== Staphylococcus aureus SAOUHSC_02577 Putative 2-hydroxyacid dehydrogenase SAOUHSC_02577 ==

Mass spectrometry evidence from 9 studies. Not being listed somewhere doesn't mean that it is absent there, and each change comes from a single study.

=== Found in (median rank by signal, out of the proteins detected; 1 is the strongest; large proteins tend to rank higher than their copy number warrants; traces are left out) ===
cultured cells — #150 of 1500 (8 studies, middle half 120 to 160)

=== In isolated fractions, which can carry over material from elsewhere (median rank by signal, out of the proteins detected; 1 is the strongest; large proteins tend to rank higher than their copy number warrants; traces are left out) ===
cultured cells, cell surface — #61 of 750 (1 study)
cultured cells, culture medium — #100 of 590 (1 study)

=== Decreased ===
monensin-resistant mutant 2 vs susceptible parent strain, in Staphylococcus aureus USA300 JE2 strains grown in Mueller-Hinton broth: 1.4-fold (n=2)

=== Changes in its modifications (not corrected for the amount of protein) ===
S89 phosphorylation (Q2FVW4): stp deletion vs wild type, in Staphylococcus aureus cultures exposed to acidic DMEM: 3.7-fold lower (n=4)